# Ggcx (Vitamin K-dependent gamma-carboxylase), Mus musculus [Q9QYC7]

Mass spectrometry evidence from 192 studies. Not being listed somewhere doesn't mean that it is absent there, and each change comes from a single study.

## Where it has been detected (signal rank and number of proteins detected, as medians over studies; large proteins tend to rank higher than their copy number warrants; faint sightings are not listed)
- hepatocytes: no. 930 of 6600 (3 studies, 820 to 1200)
- liver: no. 1400 of 4900 (82 studies, middle half 1100 to 1600)
- lymph node fibroblastic reticular cells: no. 1100 of 2800 (1 study)
- calvarial osteoblasts: no. 1600 of 4800 (1 study)
- quadriceps muscle: no. 1500 of 4000 (1 study)
- tenocytes: no. 1900 of 6200 (1 study)
- B16-F10 cells: no. 2200 of 7400 (1 study)
- skin fibroblasts: no. 1900 of 5400 (1 study)
- AML12 cells: no. 2100 of 5800 (2 studies)
- pulmonary artery smooth muscle cells: no. 1300 of 2200 (1 study)
- fibroblasts: no. 2400 of 6400 (2 studies, 1500 to 3300)
- primary hepatocytes: no. 2200 of 4900 (2 studies, 1900 to 2600)
- liver sinusoidal endothelial cells: no. 2600 of 6500 (1 study)
- C2C12 cells: no. 2800 of 7200 (1 study)
- B16 cells: no. 2500 of 5600 (1 study)
- brain endothelial cells: no. 2700 of 6400 (2 studies, 830 to 4600)
- cancer-associated fibroblasts: no. 2600 of 5500 (1 study)
- lung tumor: no. 2600 of 5500 (1 study)
- liver-recruited macrophages: no. 2400 of 4600 (1 study)
- alveolar type 2 cells: no. 2100 of 3700 (1 study)
- podocytes: no. 3000 of 7400 (1 study)
- hepatoma cells: no. 3300 of 8600 (1 study)
- NSC-34 cells: no. 2800 of 6300 (1 study)
- thoracic aorta: no. 3200 of 7900 (1 study)
- 3T3-L1 adipocytes: no. 2000 of 3000 (1 study)
- cortical astrocytes: no. 3000 of 6500 (1 study)
- lung fibroblasts: no. 3100 of 7100 (1 study)
- embryonic fibroblasts: no. 3100 of 6700 (15 studies, middle half 2400 to 3400)
- gonadal white adipocytes: no. 3400 of 7600 (1 study)
- Hepa 1-6 cells: no. 3000 of 6100 (2 studies, 2200 to 3800)
- pancreatic islets: no. 3400 of 7200 (4 studies, 2200 to 4800)
- colon epithelium (Mus musculus with Citrobacter rodentium): no. 3200 of 6300 (1 study)
- immortalized bone marrow-derived macrophages: no. 3200 of 6300 (1 study)
- bone marrow-derived macrophages: no. 3700 of 7800 (3 studies, 3400 to 5200)
- RAW264.7 cells: no. 3300 of 6200 (1 study)
- kidney tubules: no. 3300 of 6100 (2 studies, 2900 to 3700)
- E0771 cells: no. 3300 of 6000 (1 study)
- J774A.1 cells: no. 3300 of 5900 (1 study)
- NIH-3T3 cells: no. 3100 of 4900 (1 study)
- intestinal epithelial cells: no. 3700 of 7300 (1 study)
- N9 microglia: no. 3500 of 6300 (1 study)
- paw skin: no. 3700 of 6900 (2 studies, 3700 to 3800)
- sciatic nerve: no. 3800 of 7100 (2 studies, 3200 to 4400)
- pericytes: no. 3300 of 5000 (1 study)
- epididymal white adipose tissue: no. 3800 of 6700 (2 studies, 3800 to 3900)
- ML-1 cells: no. 3900 of 7000 (1 study)
- subcutaneous white adipose tissue: no. 3900 of 6900 (2 studies, 3200 to 4700)
- MIN6 cells: no. 4300 of 8300 (1 study)
- kidney: no. 4300 of 8200 (3 studies, 3400 to 4800)
- lung: no. 3900 of 6600 (9 studies, middle half 3500 to 4200)
- spleen: no. 4300 of 8100 (2 studies, 3100 to 5600)
- Neuro-2a cells: no. 4100 of 7200 (2 studies, 3900 to 4300)
- IMG microglial cells: no. 4300 of 7700 (2 studies, 3200 to 5400)
- cardiomyocytes: no. 3800 of 5800 (2 studies, 3500 to 4200)
- primary myoblasts: no. 3900 of 6000 (1 study)
- glomeruli: no. 5100 of 9700 (1 study)
- LLC cells: no. 3800 of 5500 (1 study)
- subcutaneous adipose tissue: no. 4800 of 8700 (1 study)
- spinal cord stem cell cultures: no. 4600 of 7700 (1 study)
- colon epithelial cells: no. 4300 of 6800 (1 study)
- visceral adipose tissue: no. 4900 of 8700 (1 study)
- muscle stem cells: no. 4400 of 6900 (1 study)
- microglia: no. 4600 of 7400 (3 studies, 4500 to 6600)
- brown adipose tissue: no. 4900 of 7900 (1 study)
- embryo head: no. 4900 of 7400 (1 study)
- peritoneal macrophages: no. 4700 of 6800 (1 study)
- hippocampal neurons: no. 5300 of 8000 (1 study)
- BV-2 cells: no. 5400 of 8100 (1 study)
- ovary: no. 5300 of 7900 (1 study)
- colon: no. 5600 of 8800 (1 study)
- pancreas: no. 5400 of 7900 (1 study)
- spinal cord macrophages: no. 5600 of 8400 (1 study)
- striatum: no. 5800 of 8800 (1 study)
- primary neurons: no. 6200 of 9200 (1 study)
- kidney glomerulus: no. 6100 of 8800 (1 study)

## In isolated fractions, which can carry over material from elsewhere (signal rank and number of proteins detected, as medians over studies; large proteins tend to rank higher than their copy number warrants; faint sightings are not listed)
- liver, mitochondria: no. 730 of 2700 (1 study)
- liver, cytoplasm: no. 1300 of 6600 (1 study)
- liver, nuclear extract: no. 1700 of 6500 (1 study)

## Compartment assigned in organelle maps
- endoplasmic reticulum and golgi apparatus: E14TG2a cells

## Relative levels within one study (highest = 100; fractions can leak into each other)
- liver 100, kidney 10, brain 8
- liver 100, brain 21, kidney 14
- fractions of 4T1 cells: 2800 g pellet 100, blebbisomes 85, motile vesicles 72, large extracellular vesicles 24

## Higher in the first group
- Compound 27 Elovl1 inhibitor (5 days) vs vehicle, in cytoplasmic fraction of bone marrow cells from INR leukemic mice co-cultured with bone marrow endothelial cells: 1.7-fold (n=3)
- Compound 27 Elovl1 inhibitor (7 days) vs vehicle, in membrane fraction of bone marrow cells from INR leukemic mice co-cultured with bone marrow endothelial cells: 1.9-fold (n=3)
- wild-type C. rodentium-attached cells (6 dpi) vs uninfected, in EpCAM+ colonic epithelial cells sorted from distal colon of C57BL/6 mice: 1.3-fold (n=3)
- CRM12 C. rodentium-attached cells (6 dpi) vs uninfected, in EpCAM+ colonic epithelial cells sorted from distal colon of C57BL/6 mice: 1.5-fold (n=3)
- ZNG1 mutant vs wild type, both with Beng50, in cultured mouse cells with mutant ZNG1 vs cultured mouse cells with wild-type ZNG1: 1.6-fold (n=4)
- DEN-induced tumor vs saline-treated liver, in mitochondria isolated from liver of adult C3H/HeJ mice: 2.2-fold (n=8)
- DEN-induced tumor vs nontumor tissue of DEN-treated mice, in mitochondria isolated from liver of adult C3H/HeJ mice: 3-fold (n=9)
- Apc/Smad4 intestinal cancer cachexia vs wild-type littermates, females, in liver of C57BL/6N-background mice: 1.4-fold (n=2)
- Apc/Smad4 intestinal cancer cachexia vs wild-type littermates, males, in liver of C57BL/6N-background mice: 1.5-fold (n=2)
- 2% cholesterol vs none, both Coasy ASO on CDAHFD, in liver of mice: 2-fold (n=6)
- bleomycin vs saline, in Vcan heterozygous mice, in lung tissue of mice: 1.5-fold (n=3)
- tirapazamine-resistant subline (kept in 5 µM tirapazamine) vs parental line, in mouse MH22a hepatoma cells: 1.4-fold (n=3)
- ERK inhibitor (24 h) vs DMSO, in primary myoblasts isolated from mouse gastrocnemius muscle and expanded in culture: 1.8-fold (n=3)
- LPS vs untreated, in ROSA control knockout cells, in RAW264.7-Dox-Cas9 mouse macrophage cells with Cas9 induced by doxycycline: 1.6-fold (n=3)
- Pkp2 conditional knockout vs control, in right ventricle of mice: 1.4-fold (n=5)
- spared nerve injury vs sham surgery, 14 days after, in sciatic nerve of 4-week-old male mice: 1.5-fold (n=6)
- cold (5 °C) vs thermoneutral (30 °C), 3 weeks, in subcutaneous white adipose tissue of male C57BL/6J mice: 1.5-fold (n=5)

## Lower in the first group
- 50 uM H2O2 for 12 h vs untreated, in mouse 661W photoreceptor-derived cells: 1.3-fold (n=3)
- C. rodentium-attached vs non-attached cells, wild-type infection at 6 dpi, in EpCAM+ colonic epithelial cells sorted from distal colon of C57BL/6 mice: 1.4-fold (n=3)
- 48 h of epiblast-like cell induction vs untreated, in mouse embryonic stem cells (E14TG2a) differentiated towards epiblast-like cells: quantified only in 0 min (n=4)
- 4 weeks vs 1 week of age, in kidney of C57BL/6J mice: 1.5-fold (n=10)
- IMT vs vehicle, both on a high-fat diet, in liver tissue of adult male C57BL/6N mice on a high-fat diet: 1.6-fold (n=3)
- IMT vs vehicle, both on a high-fat diet, in ultrapure mitochondria isolated from liver of adult male C57BL/6N mice on a high-fat diet: 1.7-fold (n=3)
- liver-specific Lonp1 knockout vs wild type, in liver of mice: 2.9-fold (n=3)
- cold (5 °C) vs thermoneutral (30 °C), 3 weeks, in liver of male C57BL/6J mice: 2.5-fold (n=8)
- IL-4 (48 h) vs untreated, in mouse RAW264.7 macrophage cell line: 2.2-fold (n=3, technical repeats)
- 14-week-old vs 4-week-old females, in sciatic nerve of C57BL/6J mice: 1.8-fold (n=3)

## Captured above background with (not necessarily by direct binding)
- BMAL1 pull-down vs IgG control, with benzonase, in benzonase-treated chromatin immunoprecipitates from formaldehyde-crosslinked liver of C57BL/6N mice: 2.1-fold (n=4)
- Nedd4-2-GFP pull-down vs GFP alone, both treated with MG132 and chloroquine for 4 h, in anti-GFP pull-downs from mouse mCCD cortical collecting duct cells: quantified only in Nedd4-2-GFP (n=3)

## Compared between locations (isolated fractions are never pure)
- MoVes vs large EVs, in extracellular vesicles from mouse 4T1 breast cancer cells: 2.7-fold higher (n=3)
- brain capillary fraction vs whole brain lysate, in Mus musculus: 2.6-fold higher (n=4)
- kidney vs brain, in Mus musculus: 1.5-fold lower (n=2)
- kidney vs liver, ZT4, in Mus musculus nuclear extract: 19-fold lower (n=3)
- kidney vs liver, ZT7, in Mus musculus nuclear extract: 24-fold lower (n=3)
- kidney vs liver, ZT10, in Mus musculus nuclear extract: 4.7-fold lower (n=3)
- liver vs brain, in Mus musculus: 12-fold higher (n=2)
- liver vs brain, in Mus musculus: 4.6-fold higher (n=2)
- lung vs liver, ZT7, in Mus musculus nuclear extract: 5.6-fold lower (n=3)